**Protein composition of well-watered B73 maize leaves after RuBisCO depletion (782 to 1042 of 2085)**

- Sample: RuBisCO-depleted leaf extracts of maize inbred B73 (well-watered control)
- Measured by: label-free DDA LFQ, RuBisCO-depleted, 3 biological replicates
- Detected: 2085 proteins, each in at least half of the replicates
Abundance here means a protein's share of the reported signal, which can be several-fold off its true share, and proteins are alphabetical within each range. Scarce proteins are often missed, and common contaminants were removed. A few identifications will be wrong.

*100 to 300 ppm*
- A0A1D6GDI4 (Carotene isomerase3)
- A0A1D6HXL4 (Spermidine synthase 2)
- A0A1D6IBB4 (Glutathione S-transferase F9)
- A0A1D6J770 (Protein TIC 40 chloroplastic)
- A0A1D6JGD2 (Plasma membrane ATPase)
- A0A1D6JPH3 (Glutathione reductase)
- A0A1D6JTE3 (Superoxide dismutase)
- A0A1D6LVZ8 (Putative LIM-type zinc finger domain family protein)
- A0A1D6QTB3 (Bifunctional protein FolD 4 chloroplastic)
- ADH1 (Alcohol dehydrogenase 1)
- ahsa_0 (Activator heat shock protein ATPase)
- atpF (ATP synthase subunit b, chloroplastic)
- B4F8E3 (Electron transfer flavoprotein subunit alpha mitochondrial)
- B4FAL8 (Selenium-binding protein 3)
- B4FFF1 (Ran-binding protein 1 homolog a)
- B4FHX3 (60S ribosomal protein L23)
- B4FNT1 (Elongation factor 1-beta)
- B4FR02 (PITH domain-containing protein)
- B4FR80 (Post-illumination chlorophyll fluorescence increase)
- B4FTW8 (26S proteasome non-ATPase regulatory subunit 13 homolog A)
- B4FUE0 (Obg-like ATPase 1)
- B4FVK0 (Arginine--tRNA ligase chloroplastic/mitochondrial)
- B4FVL1 (26S proteasome non-ATPase regulatory subunit 6-like protein)
- B4FWM3 (KH domain-containing protein)
- B4G0S0 (Putative ADP-ribosylation factor GTPase-activating protein AGD11)
- B6SN61 (Grx_C2.1-glutaredoxin subgroup I)
- B6SZ69 (Heat shock cognate 70 kDa protein 2)
- B6T7G7 (Elongation factor 1-gamma 3)
- B6T904 (UMP-CMP kinase)
- B6T9Q7 (Diaminopimelate decarboxylase)
- B6TIJ2 (Acetylornithine deacetylase)
- B6TRV8 (ARM repeat superfamily protein)
- B6TXF8 (Serine carboxypeptidase 1)
- B6TY10 (Dihydroflavonol-4-reductase)
- B6UAV8 (60S ribosomal protein L18a)
- B6UAW2 (Zinc-binding protein)
- BIPE2/BIPE3 (Luminal-binding protein 2)
- BX7 (TRIBOA-glucoside O-methyltransferase BX7)
- C0P5B0 (Asparaginyl-tRNA synthetase, cytoplasmic 3)
- C0PFQ7 (ATP sulfurylase 1 chloroplastic)
- cc9 (Cysteine proteinase inhibitor)
- HMGIY2 (HMG-Y-related protein A)
- K7UR93 (Ubiquitin family protein)
- K7VI04 (Glutamate--cysteine ligase chloroplastic)
- LOC100192072 (Fasciclin-like arabinogalactan protein 6)
- LOC100192768 (Soluble epoxide hydrolase)
- LOC100193626 (Arginine decarboxylase)
- LOC100272914 (Red chlorophyll catabolite reductase chloroplastic)
- LOC100273121 (Carboxypeptidase)
- LOC100273447 (Glutaredoxin-C5 chloroplastic)
- LOC100273860 (Peroxiredoxin-2F mitochondrial)
- LOC100274227 (40S ribosomal protein S7)
- LOC100274453 (Chlorophyll a-b binding protein, chloroplastic)
- LOC100276451 (Uncharacterized protein)
- LOC100280390 (Glutathione S-transferase family protein)
- LOC100281514 (Carboxypeptidase)
- LOC100281999 (Peptide-methionine (R)-S-oxide reductase)
- LOC100282109 (Stem 28 kDa glycoprotein)
- LOC100282838 (ERBB-3 BINDING PROTEIN 1)
- LOC100283737 (Nucleic acid-binding OB-fold-like protein)
- LOC100286020 (Photosystem I reaction center subunit psaK)
- LOC100286086 (EMB1374 isoform 1)
- LOC100501512 (Histone H2A)
- LOC101027095 (NADPH:quinone oxidoreductase)
- LOC103646146 (Elongation factor G, chloroplastic)
- LOC542519 (Peptidylprolyl isomerase)
- LOC542734 (Glutathione transferase5)
- ndhH (NAD(P)H-quinone oxidoreductase subunit H, chloroplastic)
- P80680 (Ferredoxin-thioredoxin reductase, variable chain)
- PDIL1-2 (Protein disulfide-isomerase)
- psbE (Cytochrome b559 subunit alpha)
- psbH (Photosystem II reaction center protein H)
- Q9ZQX9 (40S ribosomal protein S27)
- rpl16 (Large ribosomal subunit protein uL16c)
- RPS11 (Small ribosomal subunit protein uS17)
- rps15-A (Small ribosomal subunit protein uS15c)
- TIL-2 (TIL-2-Zea mays Temperature-induced lipocalin-2)
- TUBA5/TUBA6 (Tubulin alpha-5 chain)
- TUBB7 (Tubulin beta-7 chain)
- ZEAMMB73_Zm00001d002853 (Putative beta-D-xylosidase 6)
- ZEAMMB73_Zm00001d006630 (Chalcone isomerase)
- ZEAMMB73_Zm00001d008706 (Photosystem I reaction center subunit XI chloroplastic)
- ZEAMMB73_Zm00001d010321 (Pyruvate, phosphate dikinase)
- ZEAMMB73_Zm00001d010698 (NAD(P)H dehydrogenase (Quinone) FQR1)
- ZEAMMB73_Zm00001d010832 (Fasciclin-like arabinogalactan protein 11)
- ZEAMMB73_Zm00001d011363 (Putative oxidoreductase, aldo/keto reductase family protein)
- ZEAMMB73_Zm00001d011513 (Polynucleotidyl transferase ribonuclease H-like superfamily protein)
- ZEAMMB73_Zm00001d011826 (NAD(P)H-quinone oxidoreductase subunit O chloroplastic)
- ZEAMMB73_Zm00001d011854 (Villin-2)
- ZEAMMB73_Zm00001d015505 (Nucleoid-associated protein chloroplastic)
- ZEAMMB73_Zm00001d017091 (Isocitrate dehydrogenase)
- ZEAMMB73_Zm00001d018230 (Bifunctional D-cysteine desulfhydrase/1-aminocyclopropane-1-carboxylate deaminase mitochondrial)
- ZEAMMB73_Zm00001d018412 (50S ribosomal protein L9 chloroplastic)
- ZEAMMB73_Zm00001d019287 (Protein transport protein SEC13 homolog B)
- ZEAMMB73_Zm00001d020201 (60S ribosomal protein L35a-2)
- ZEAMMB73_Zm00001d022622 (3-dehydroquinate synthase chloroplastic)
- ZEAMMB73_Zm00001d025099 (FPF1-like protein 1)
- ZEAMMB73_Zm00001d025166 (Putative quinone-oxidoreductase homolog chloroplastic)
- ZEAMMB73_Zm00001d026603 (Magnesium-chelatase subunit ChlH chloroplastic)
- ZEAMMB73_Zm00001d028207 (ATP synthase subunit gamma)
- ZEAMMB73_Zm00001d032605 (Alpha-galactosidase)
- ZEAMMB73_Zm00001d033468 (Lactoylglutathione lyase / glyoxalase I family protein)
- ZEAMMB73_Zm00001d035561 (Dirigent protein)
- ZEAMMB73_Zm00001d036024 (Aldo/keto reductase AKR1)
- ZEAMMB73_Zm00001d041824 (Tat pathway signal sequence family protein)
- ZEAMMB73_Zm00001d043514 (Putative 3-hydroxyisobutyrate dehydrogenase-like 1 mitochondrial)
- ZEAMMB73_Zm00001d044434 (Putative inactive receptor kinase)
- ZEAMMB73_Zm00001d045027 (3-oxoacyl-[acyl-carrier-protein] synthase I chloroplastic)
- ZEAMMB73_Zm00001d048627 (ATP-citrate synthase alpha chain protein 3)
- ZEAMMB73_Zm00001d050150 (Adenylate kinase 5 chloroplastic)
- ZmpDCT2 (Dicarboxylate transporter 2.1, chloroplastic)

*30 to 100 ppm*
- A0A1D6E0M6 (Pectin acetylesterase)
- A0A1D6EC22 (Glycine--tRNA ligase mitochondrial 1)
- A0A1D6EXJ7 (Villin-4)
- A0A1D6FGA9 (Glutaminyl-tRNA synthetase)
- A0A1D6GPQ4 (Heterogeneous nuclear ribonucleoprotein 1)
- A0A1D6H6Z2 (Acetyltransferase component of pyruvate dehydrogenase complex)
- A0A1D6HUR0 (Uncharacterized protein)
- A0A1D6IK08 (Phospho-2-dehydro-3-deoxyheptonate aldolase)
- A0A1D6IQM5 (Ubiquitin-activating enzyme E1 2)
- A0A1D6IXG3 (Argininosuccinate synthase chloroplastic)
- A0A1D6JQB3 (Omega-amidase chloroplastic)
- A0A1D6K8Q0 (Nucleic acid binding protein)
- A0A1D6KNP5 (Peptidylprolyl isomerase)
- A0A1D6KRE0 (Membrane steroid-binding protein 1)
- A0A1D6L9A0 (40S ribosomal protein S26)
- A0A1D6LCA4 (Protein EXPORTIN 1A)
- A0A1D6N5L5 (Extradiol ring-cleavage dioxygenase)
- A0A1D6P311 (Elongated mesocotyl2)
- A0A1D6PH52 (ATP synthase subunit gamma)
- A0A1D6Q8I9 (Pyrophosphate--fructose 6-phosphate 1-phosphotransferase subunit alpha)
- A0A1D6QMP3 (Nuclear speckle RNA-binding protein A)
- B4FAE1 (Ras-related protein RABD2c)
- B4FFA7 (Enoyl-[acyl-carrier-protein] reductase)
- B4FGF5 (Hydroxyacylglutathione hydrolase cytoplasmic)
- B4FP87 (PsbP domain-containing protein 2 chloroplastic)
- B4FPT7 (Polyubiquitin 2)
- B4FQC4 (Serine--tRNA ligase cytoplasmic)
- B4FQM2 (Pyrophosphate--fructose 6-phosphate 1-phosphotransferase subunit beta)
- B4FR28 (Uracil phosphoribosyltransferase chloroplastic)
- B4FRX0 (Peptide deformylase)
- B4FW06 (40S ribosomal protein S10-1)
- B4G039 (UDP-arabinopyranose mutase 3)
- B4G043 (Ferredoxin--NADP reductase, chloroplastic)
- B4G1B7 (Cysteine sulfinate desulfinase/cysteine desulfurase and related enzymes)
- B6SGJ5 (Ectonucleotide pyrophosphatase/phosphodiesterase 1)
- B6SIA2 (40S ribosomal protein S26)
- B6SYF5 (Peptidylprolyl isomerase)
- B6T9S6 (Retrotransposon protein SINE subclass)
- B6TFS9 (14-3-3-like protein A)
- B6TIK3 (Stress protein)
- B6TM55 (APx1-Cytosolic Ascorbate Peroxidase)
- B6U242 (OTU-like cysteine protease family protein)
- B8A312 (Glucose-6-phosphate 1-epimerase)
- C0HEG7 (Putative plastid-lipid-associated protein 13 chloroplastic)
- C0HF09 (Copper-transporting atpase paa1)
- C0HFQ0 (Thioredoxin superfamily protein)
- C0P4D6 (26S proteasome non-ATPase regulatory subunit 12 homolog B)
- C0P4K4 (L-ascorbate peroxidase S chloroplastic/mitochondrial)
- CHI (Chalcone--flavanone isomerase)
- GLN2 (Glutamine synthetase, chloroplastic)
- GST4 (Glutathione S-transferase 4)
- K7USR3 (Magnesium-protoporphyrin IX monomethyl ester [oxidative] cyclase chloroplastic)
- K7UW74 (Dihydrolipoyl dehydrogenase)
- K7VBY5 (Thioredoxin)
- LKHA4_1 (Leukotriene A-4 hydrolase)
- LOC100191167 (Protein phosphatase 2C isoform epsilon)
- LOC100191194 (Acid phosphatase 1)
- LOC100191408 (Heat shock 70 kDa protein, mitochondrial)
- LOC100191635 (Uncharacterized protein)
- LOC100191655 (KH domain-containing protein)
- LOC100193000 (Triose phosphate isomerase2)
- LOC100216819 (Mannitol dehydrogenase)
- LOC100272845 (Fructose-bisphosphate aldolase)
- LOC100273459 (Electron carrier/ electron transporter/ iron ion binding protein)
- LOC100273752 (Chlorophyll a-b binding protein, chloroplastic)
- LOC100273952 (Xylem bark cysteine peptidase 3)
- LOC100273971 (Nuclear pore complex protein NUP50A)
- LOC100274265 (Dihydropyrimidine dehydrogenase (NADP(+)) chloroplastic)
- LOC100274292 (Hydroxyproline-rich glycoprotein family protein)
- LOC100275228 (Nuclear transport factor 2 (NTF2) family protein)
- LOC100275243 (Uncharacterized protein)
- LOC100275367 (Uncharacterized protein)
- LOC100276695 (Osmotin-like protein OSM34)
- LOC100276918 (2-C-methyl-D-erythritol 2,4-cyclodiphosphate synthase)
- LOC100279982 (Spermidine hydroxycinnamoyl transferase)
- LOC100281921 (Bowman-Birk type trypsin inhibitor)
- LOC100282116 (Haloacid dehalogenase-like hydrolase domain-containing protein Sgpp)
- LOC100282681 (Chaperonin)
- LOC100282692 (Tropinone reductase)
- LOC100282964 (Carboxypeptidase)
- LOC100283433 (Cysteine protease5)
- LOC100283791 (Fiber protein Fb19)
- LOC100284136 (Peptidyl-prolyl cis-trans isomerase)
- LOC100284613 (40S ribosomal protein S16)
- LOC100284805 (10-deacetylbaccatin III 10-O-acetyltransferase)
- LOC100284807 (Gibberellin receptor GID1L2)
- LOC100284936 (Polygalacturonase inhibitor 1)
- LOC100285226 (14-3-3-like protein)
- LOC100285758 (Peptidylprolyl isomerase)
- LOC100286149 (Calcium-dependent protein kinase, isoform 2)
- LOC100382295 (UTP--glucose-1-phosphate uridylyltransferase)
- LOC103625791 (40S ribosomal protein S2-1)
- LOC103634744 (Putative peptidyl-prolyl cis-trans isomerase family protein)
- LOC103645947 (AICARFT/IMPCHase bienzyme family protein)
- LOC103651360 (Potassium/sodium hyperpolarization-activated cyclic nucleotide-gated channel 1)
- LOC107303346 (Phospholipase A1-Igamma1 chloroplastic)
- LOC107648858 (Coiled-coil domain-containing protein)
- LOC542172 (GTP-binding protein SAR1A)
- LOC542629 (Glutathione S-transferase 6)
- LOC732753 (Cysteine proteinase inhibitor)
- petB (Cytochrome b6)
- rpl22 (Large ribosomal subunit protein uL22c)
- RPP2B (Large ribosomal subunit protein P2B)
- rps18 (Small ribosomal subunit protein bS18c)
- ZEAMMB73_Zm00001d002848 ((+)-neomenthol dehydrogenase)
- ZEAMMB73_Zm00001d003612 (Translocon Tic40)
- ZEAMMB73_Zm00001d004392 (Thylakoid lumenal 15.0 kDa protein 2 chloroplastic)
- ZEAMMB73_Zm00001d008203 (Protoporphyrinogen oxidase)
- ZEAMMB73_Zm00001d008218 (Coatomer subunit beta)
- ZEAMMB73_Zm00001d008708 (Putative DUF1421 domain family protein)
- ZEAMMB73_Zm00001d011286 (Pop3 peptide)
- ZEAMMB73_Zm00001d011362 (PsbP domain-containing protein 5 chloroplastic)
- ZEAMMB73_Zm00001d012027 (Dynamin-related protein 3A)
- ZEAMMB73_Zm00001d012168 (Membrane-associated protein VIPP1 chloroplastic)
- ZEAMMB73_Zm00001d013455 (Peptidylprolyl isomerase)
- ZEAMMB73_Zm00001d015356 (4-hydroxyphenylpyruvate dioxygenase)
- ZEAMMB73_Zm00001d016458 (PREFOLDIN 1)
- ZEAMMB73_Zm00001d018036 (Arsenical pump-driving ATPase)
- ZEAMMB73_Zm00001d018077 (Peptidylprolyl isomerase)
- ZEAMMB73_Zm00001d018184 (Flavonol synthase1)
- ZEAMMB73_Zm00001d019501 (Tetratricopeptide repeat (TPR)-like superfamily protein)
- ZEAMMB73_Zm00001d019648 (RNA-binding protein CP31B chloroplastic)
- ZEAMMB73_Zm00001d020696 (Aspartate aminotransferase)
- ZEAMMB73_Zm00001d020732 (Gibberellin receptor GID1L2)
- ZEAMMB73_Zm00001d021572 (UDP-glycosyltransferase 71B1)
- ZEAMMB73_Zm00001d021596 (Adenosine 5-phosphosulfate reductase-like1)
- ZEAMMB73_Zm00001d021615 (Cathepsin B-like cysteine proteinase 3)
- ZEAMMB73_Zm00001d021881 (Root border cell-specific protein)
- ZEAMMB73_Zm00001d021965 (Peroxidase)
- ZEAMMB73_Zm00001d022203 (FAD/NAD(P)-binding oxidoreductase family protein)
- ZEAMMB73_Zm00001d023792 (Phosphoglucan water dikinase chloroplastic)
- ZEAMMB73_Zm00001d023990 (Putative alcohol dehydrogenase superfamily protein)
- ZEAMMB73_Zm00001d025545 (Zeaxanthin epoxidase, chloroplastic)
- ZEAMMB73_Zm00001d027330 (Remorin)
- ZEAMMB73_Zm00001d027966 (Protein CutA chloroplastic)
- ZEAMMB73_Zm00001d028218 (Methionine--tRNA ligase cytoplasmic)
- ZEAMMB73_Zm00001d028428 (Calcium-binding EF-hand family protein)
- ZEAMMB73_Zm00001d030895 (Adenine phosphoribosyltransferase 1)
- ZEAMMB73_Zm00001d030934 (cAMP-regulated phosphoprotein 19-related protein)
- ZEAMMB73_Zm00001d032010 (26S proteasome non-ATPase regulatory subunit 3 homolog A)
- ZEAMMB73_Zm00001d034513 (Lipid binding protein)
- ZEAMMB73_Zm00001d034602 (Methylenetetrahydrofolate reductase (NADH) 1)
- ZEAMMB73_Zm00001d034739 (Acylpyruvase FAHD1, mitochondrial)
- ZEAMMB73_Zm00001d034857 (Monothiol glutaredoxin-S14 chloroplastic)
- ZEAMMB73_Zm00001d036630 (Filamentation temperature-sensitive H 2B)
- ZEAMMB73_Zm00001d038532 (Non-specific lipid transfer protein GPI-anchored 2)
- ZEAMMB73_Zm00001d044683 (Chalcone-flavonone isomerase family protein)
- ZEAMMB73_Zm00001d046593 (Purple acid phosphatase)
- ZEAMMB73_Zm00001d049351 (Thioesterase superfamily protein)
- ZEAMMB73_Zm00001d052263 (Starch synthase, chloroplastic/amyloplastic)